== Bhlha15 Class A basic helix-loop-helix protein 15, Rattus norvegicus [A0A8L2QJ40] ==

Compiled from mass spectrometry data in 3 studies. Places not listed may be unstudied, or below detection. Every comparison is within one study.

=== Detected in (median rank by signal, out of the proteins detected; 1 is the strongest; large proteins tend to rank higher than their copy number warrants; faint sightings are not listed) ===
submandibular gland	#1600 of 4700 (1 study)
prostate	#2400 of 3900 (1 study)
INS-1E cells	#6800 of 10000 (1 study)

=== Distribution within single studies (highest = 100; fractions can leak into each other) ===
fractions of INS-1E cells: nucleus 100, whole 21, membranes 3

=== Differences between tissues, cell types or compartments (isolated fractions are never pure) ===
nucleus vs total lysate [Rattus norvegicus INS-1E cells]: 4.7× higher (n=3)